Title: BUB3 – BUB3 mitotic checkpoint protein, Felis catus

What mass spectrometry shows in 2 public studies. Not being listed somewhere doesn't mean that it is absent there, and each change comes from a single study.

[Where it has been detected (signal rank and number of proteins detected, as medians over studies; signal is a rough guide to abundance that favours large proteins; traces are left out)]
* renal medulla [rank 1400 of 2400 (1 study)]
* renal cortex [rank 1500 of 2600 (1 study)]
* oocytes [rank 1700 of 3200 (1 study)]